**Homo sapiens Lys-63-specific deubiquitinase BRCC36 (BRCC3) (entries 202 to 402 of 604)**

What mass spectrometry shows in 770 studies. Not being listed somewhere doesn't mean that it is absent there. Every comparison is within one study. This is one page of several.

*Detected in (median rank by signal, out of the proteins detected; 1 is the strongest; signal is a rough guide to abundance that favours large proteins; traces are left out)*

HMy2.C1R cells  no. 3100 of 7700 (1 study)
Flp-In T-REx 293 cells  no. 3300 of 8300 (1 study)
lung endothelial cells  no. 3300 of 8500 (1 study)
patient-derived glioblastoma cells  no. 2300 of 4100 (1 study)
macrophages  no. 2200 of 3900 (1 study)
activated CD4+ T cells  no. 2100 of 3400 (1 study)
A375 cells  no. 2800 of 6100 (11 studies, middle half 2200 to 3300)
RC-K8 cells  no. 3200 of 7800 (1 study)
kidney tubular epithelial cells  no. 3400 of 9200 (1 study)
cerebral organoids  no. 3000 of 6800 (5 studies, 2700 to 3800)
P12-ICHIKAWA cells  no. 2100 of 3300 (1 study)
keratinocytes  no. 2300 of 4200 (2 studies, 2300 to 2400)
SW620 cells  no. 3000 of 6800 (3 studies, 2500 to 4000)
kidney endothelial cells  no. 3300 of 8500 (1 study)
PSN1 cells  no. 3400 of 8900 (1 study)
MUTZ-3 cells  no. 2300 of 4200 (1 study)
left atrium  no. 2600 of 5300 (1 study)
HEK293 cells  no. 2900 of 6200 (36 studies, middle half 2300 to 3800)
LM3 cells  no. 2600 of 5300 (1 study)
T-ALL cells  no. 3100 of 7500 (1 study)
Capan-2 cells  no. 2600 of 4900 (1 study)
A549 cells (Homo sapiens with Simian adenovirus Y25 with Severe acute respiratory syndrome coronavirus 2)  no. 2900 of 6400 (1 study)
SW480 and SW620 cells  no. 2200 of 3700 (1 study)
HT-1080 cells  no. 2500 of 4600 (4 studies, 1000 to 3100)
hepatocyte spheroids  no. 2100 of 3400 (2 studies, 2000 to 2200)
BxPC-3 cells  no. 2100 of 3400 (2 studies, 2000 to 2300)
colorectal tumor  no. 3300 of 8000 (2 studies, 2700 to 3900)
blood neutrophils  no. 2400 of 4100 (6 studies, 1100 to 2700)
HFFF2 cells  no. 3000 of 6700 (1 study)
A431/CCKBR cells  no. 2200 of 3500 (1 study)
myoblasts  no. 2100 of 3400 (1 study)
Ewing sarcoma cells  no. 3200 of 7300 (1 study)
NCI-H1568 cells  no. 3100 of 7200 (1 study)
SW1463 cells  no. 3400 of 8600 (1 study)
THP-1 cells  no. 2600 of 5100 (11 studies, middle half 2000 to 2900)
T cells  no. 2300 of 3900 (4 studies, 1900 to 3000)
LP-1 cells  no. 3300 of 8100 (1 study)
MCF-7 cells  no. 3000 of 6600 (17 studies, middle half 2500 to 3800)
HT-29 cells  no. 3500 of 9100 (3 studies, 3500 to 4200)
myotubes  no. 2600 of 4800 (1 study)
HPAF-II cells  no. 2600 of 4900 (1 study)
iPSC-derived cardiac cells  no. 3100 of 6800 (1 study)
iPSC-derived dopaminergic neurons  no. 3500 of 8800 (1 study)
DLD-1 cells  no. 2800 of 5600 (6 studies, 1600 to 4300)
DU145 cells  no. 2900 of 6200 (2 studies, 2700 to 3200)
LGG275 astrocytoma cells  no. 2700 of 5300 (1 study)
NBL-S cells  no. 2300 of 3900 (1 study)
differentiated neural progenitor cells  no. 2900 of 5900 (1 study)
kidney cortex  no. 2900 of 6200 (1 study)
prefrontal cortex  no. 3500 of 8500 (1 study)
SNU-423 cells  no. 3000 of 6600 (1 study)
blood outgrowth endothelial cells  no. 3400 of 8300 (1 study)
hepatocytes  no. 2500 of 4500 (5 studies, 2200 to 3400)
SK-N-SH cells  no. 2200 of 3300 (1 study)
GAMG cells  no. 3100 of 7000 (2 studies, 2200 to 4100)
JHOC-5 cells  no. 3100 of 6900 (2 studies, 3000 to 3300)
skin fibroblasts  no. 3100 of 6800 (2 studies, 2800 to 3300)
Mast97 cells  no. 3500 of 8700 (1 study)
KBM-7 cells  no. 3300 of 7500 (1 study)
LOUCY cells  no. 2300 of 3600 (1 study)
pancreatic cancer cells  no. 3200 of 7000 (2 studies, 2300 to 4000)
lung  no. 3200 of 7300 (4 studies, 2700 to 3600)
D283 Med cells  no. 3700 of 9600 (1 study)
ACHN cells  no. 2200 of 3400 (1 study)
TT cells  no. 3400 of 8100 (1 study)
451Lu cells  no. 2400 of 4000 (1 study)
bone marrow mesenchymal stem cells  no. 3200 of 7100 (1 study)
CA1 region of hippocampus  no. 2800 of 5300 (1 study)
OVCAR-3 cells  no. 3500 of 8700 (2 studies, 3100 to 4000)
SK-N-SH cells (Homo sapiens with West Nile virus)  no. 2200 of 3200 (1 study)
H4 neuroglioma cells  no. 2200 of 3500 (1 study)
HUVEC  no. 3600 of 8900 (2 studies, 3300 to 3900)
iPSC-derived astrocytes (Homo sapiens with JC polyomavirus)  no. 3300 of 7600 (1 study)
BE(2)-C cells  no. 2800 of 5400 (2 studies, 1900 to 3700)
SK-N-SH cells (Homo sapiens with Japanese encephalitis virus)  no. 2200 of 3200 (1 study)
Caki-1 cells  no. 2200 of 3400 (1 study)
KM12L4a cells  no. 2900 of 5600 (1 study)
NCI-H660 cells  no. 3700 of 9500 (1 study)
intermediate monocytes  no. 2500 of 4100 (1 study)
hepatic stellate cells  no. 3100 of 6400 (1 study)
N/TERT keratinocytes  no. 2600 of 4700 (1 study)
fibroblasts (Homo sapiens with Human betaherpesvirus 5)  no. 3200 of 6900 (1 study)
K029A cells  no. 3100 of 6600 (1 study)
HEL92.1.7 cells  no. 3000 of 5800 (1 study)
HFF-1 cells (Homo sapiens with Human betaherpesvirus 5)  no. 2800 of 5100 (1 study)
A549 cells (Homo sapiens with Human adenovirus C serotype 5)  no. 2900 of 5600 (1 study)
MOLT-16 cells  no. 2200 of 3400 (1 study)
thoracic aorta  no. 3200 of 6800 (1 study)
iPSC-derived macrophages  no. 2800 of 5300 (3 studies, 2200 to 3000)
MFM223 and MDA-MB-231 cells  no. 3200 of 6900 (1 study)
HFFF2 cells (Homo sapiens with Human betaherpesvirus 5)  no. 3200 of 6800 (1 study)
iPSC-derived cardiomyocytes  no. 3100 of 6400 (4 studies, 2300 to 4000)
cortical organoids  no. 2700 of 4900 (3 studies, 1800 to 2800)
low-density neutrophils  no. 2200 of 3200 (1 study)
jejunal enterocytes  no. 3100 of 6200 (1 study)
K562 cells  no. 3300 of 7000 (16 studies, middle half 2500 to 3600)
OVSAHO cells  no. 2800 of 5000 (1 study)
LX-2 cells  no. 3300 of 7300 (2 studies, 2800 to 3800)
NCI-H292 cells  no. 3000 of 6000 (1 study)
T24 cells  no. 3400 of 7700 (2 studies, 2900 to 4000)
AMO-1 cells  no. 2800 of 5300 (1 study)
U251 cells  no. 3200 of 6600 (2 studies, 2200 to 4300)
HFFF-TERT fibroblasts (Homo sapiens with Human betaherpesvirus 5)  no. 3300 of 7000 (2 studies)
OE33 cells  no. 2900 of 5500 (1 study)
HepG2 cells  no. 3300 of 7000 (16 studies, middle half 2500 to 3500)
SET-2 cells  no. 3100 of 5900 (1 study)
Panc-1 cells  no. 3200 of 6600 (5 studies, 3000 to 3800)
anterior lens capsule  no. 2900 of 5500 (1 study)
SKOV3-IP1 cells  no. 3200 of 6300 (1 study)
white matter  no. 3300 of 6900 (1 study)
UM-UC-3 cells  no. 2600 of 4100 (2 studies, 1900 to 3200)
temporal lobe  no. 2400 of 3800 (1 study)
Merkel cell carcinoma xenograft tumor (Homo sapiens with Mus musculus)  no. 4100 of 11000 (1 study)
brain organoids (Homo sapiens with Oropouche virus)  no. 2900 of 5200 (1 study)
HBEC3-KT cells  no. 2700 of 4600 (1 study)
myoblasts (Homo sapiens with Zika virus)  no. 2300 of 3300 (1 study)
dermal fibroblasts  no. 3100 of 6100 (4 studies, 2200 to 3500)
HCCLM3 cells  no. 3100 of 5800 (1 study)
OECM-1 cells  no. 3300 of 6700 (1 study)
H4 cells  no. 2900 of 5100 (1 study)
2-cell embryo  no. 3100 of 6100 (1 study)
right atrium  no. 2900 of 5200 (2 studies)
acute myeloid leukemia cells  no. 2600 of 4300 (1 study)
SK-OV-3 cells  no. 2800 of 4900 (2 studies, 2400 to 3200)
medulloblastoma  no. 3500 of 7700 (2 studies, 3100 to 4000)
RKO cells  no. 3400 of 7100 (4 studies, 2200 to 4500)
H1299 cells  no. 3500 of 7500 (2 studies, 3400 to 3600)
cardiac organoids  no. 2900 of 5100 (2 studies, 2400 to 3400)
CD34+ bone marrow cells  no. 2600 of 4100 (1 study)
UT-7 cells  no. 3100 of 5900 (1 study)
coronary artery endothelial cells  no. 2800 of 4800 (2 studies, 2500 to 3100)
PNT1A cells  no. 3000 of 5300 (1 study)
H460 cells  no. 3300 of 6500 (1 study)
meibomian gland carcinoma cells  no. 2500 of 3800 (1 study)
HFF-1 cells  no. 3400 of 7200 (2 studies, 3000 to 3900)
OCI-Ly1 cells  no. 3600 of 7900 (1 study)
Caco-2 cells (Homo sapiens with Severe acute respiratory syndrome coronavirus 2)  no. 3200 of 6300 (2 studies, 1900 to 4600)
OKF6/TERT1 cells  no. 2600 of 4100 (1 study)
neuroblastoma cells  no. 2500 of 3800 (1 study)
liver  no. 2900 of 4900 (9 studies, middle half 2600 to 3800)
gingival fibroblasts (Homo sapiens with Human alphaherpesvirus 1)  no. 3000 of 5200 (1 study)
TIG-3 cells  no. 3400 of 6700 (1 study)
naive pluripotent stem cells  no. 2700 of 4300 (1 study)
pancreatic duct-like organoids  no. 3000 of 5200 (2 studies, 2800 to 3100)
VCaP cells  no. 3300 of 6300 (2 studies, 3100 to 3400)
jejunal enteroids  no. 3400 of 6700 (1 study)
BT-474 cells  no. 3200 of 6100 (3 studies, 3000 to 4400)
MCF10A cells  no. 3500 of 7300 (4 studies, 2700 to 4100)
gastric cancer cell lines  no. 3600 of 7500 (1 study)
left ventricle  no. 3300 of 6200 (3 studies, 3100 to 4200)
neurons  no. 3100 of 5800 (1 study)
TEX cells  no. 3400 of 6800 (1 study)
double-positive cells  no. 3200 of 5800 (1 study)
breast  no. 3400 of 6600 (2 studies, 2800 to 4000)
bladder cancer cell lines  no. 2900 of 4900 (1 study)
Hep3B2.1-7 cells  no. 3400 of 6600 (1 study)
patient-derived tumoroids  no. 3400 of 6600 (1 study)
iPSC-derived neurons  no. 3500 of 6900 (5 studies, 2300 to 5200)
pluripotent stem cell-derived neurons  no. 2700 of 4100 (1 study)
A549-hACE2 cells (Homo sapiens with Severe acute respiratory syndrome coronavirus 2)  no. 3400 of 6700 (1 study)
pancreatic stellate cells  no. 2700 of 4200 (1 study)
colon mucosa  no. 2900 of 4900 (1 study)
KM12 cells  no. 3400 of 6700 (1 study)
MIA PaCa-2 cells  no. 3200 of 5700 (6 studies, 1800 to 3700)
MM.1S cells  no. 3500 of 6800 (5 studies, 2500 to 4400)
stem cell-derived cardiomyocyte aggregates  no. 2700 of 4000 (1 study)
H441 cells  no. 3800 of 7700 (2 studies, 3700 to 3800)
HEK293 Flp-In cells  no. 3900 of 8400 (1 study)
CD4+ T cells  no. 3800 of 7700 (2 studies, 3700 to 3800)
liver spheroids  no. 3300 of 5900 (1 study)
A549-hACE2 cells  no. 3500 of 6700 (1 study)
glioblastoma cells  no. 3600 of 7200 (3 studies, 3400 to 4900)
fibroblasts  no. 3700 of 7300 (3 studies, 2200 to 4400)
C-28/I2 cells  no. 2700 of 3800 (1 study)
1BR3-hTERT cells  no. 3700 of 7400 (1 study)
brainstem  no. 2700 of 4000 (1 study)
SU.86.86 cells  no. 3800 of 7900 (1 study)
A2780 cells  no. 3800 of 7600 (2 studies, 3500 to 4000)
adrenal gland  no. 3400 of 6300 (1 study)
cultured breast cell line  no. 3600 of 6900 (1 study)
fibroblasts (Homo sapiens with Murine respirovirus)  no. 3700 of 7300 (1 study)
kidney  no. 3500 of 6400 (1 study)
MOLT-4 cells  no. 3300 of 5600 (2 studies, 3100 to 3400)
fibroblasts (Homo sapiens with human cytomegalovirus)  no. 3500 of 6600 (1 study)
endothelial cells  no. 2900 of 4300 (1 study)
Huh7 xenograft tumor (Homo sapiens with Mus musculus)  no. 2900 of 4400 (1 study)
ARPE-19 cells  no. 4000 of 8300 (1 study)
ERα-CALUX cells  no. 3000 of 4700 (1 study)
pelvis  no. 3200 of 5400 (1 study)
medulloblastoma tumor  no. 4000 of 8300 (1 study)
HCT116 cells  no. 3500 of 6500 (20 studies, middle half 2900 to 3900)
SK-N-BE(2)-C cells  no. 3000 of 4700 (1 study)
BT40 cells  no. 3000 of 4600 (1 study)
hESC-derived organoids  no. 3700 of 7200 (1 study)
RPTEC/TERT1 cells  no. 2800 of 4000 (1 study)
hippocampus  no. 3100 of 4800 (3 studies, 2900 to 3300)
HK-2 cells  no. 3000 of 4600 (2 studies, 2900 to 3100)
KGN cells  no. 2800 of 4100 (3 studies, 2300 to 3100)
COR-L24 cells  no. 4100 of 8500 (1 study)
iPSC-derived astrocytes  no. 3700 of 6900 (3 studies, 2100 to 3800)
endothelial colony forming cells  no. 4100 of 8300 (1 study)